**Pseudomonas aeruginosa PA4717 Neutral zinc metallopeptidase [Q9HV81]**

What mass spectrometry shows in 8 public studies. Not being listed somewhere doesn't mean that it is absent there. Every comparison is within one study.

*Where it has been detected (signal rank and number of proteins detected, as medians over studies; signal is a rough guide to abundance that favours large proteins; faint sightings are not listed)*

- cultured cells  #1200 of 3300 (7 studies, 900 to 2200)
- cultured cells (Pseudomonas aeruginosa with Pseudomonas phage WCHPA-P1)  #1700 of 3400 (1 study)
- cultured cells (Pseudomonas aeruginosa with Pseudomonas phage phiKZ)  #2200 of 3300 (1 study)

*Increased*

- Pseudomonas aeruginosa clinical isolate LESB58 grown in cation-adjusted Mueller-Hinton broth | carbenicillin (4 h) vs untreated 4 h control | 3.8x (n=4)
- Pseudomonas aeruginosa cultured in LB medium to early stationary phase | oxaborole-resistant mutant 5 vs wild type | 1.7x (n=4)
- Pseudomonas aeruginosa cultured in LB medium to early stationary phase | oxaborole-resistant mutant 7 vs wild type | 1.7x (n=4)
- Pseudomonas aeruginosa cultured in LB medium to early stationary phase | oxaborole-resistant mutant 11 vs wild type | 1.7x (n=4)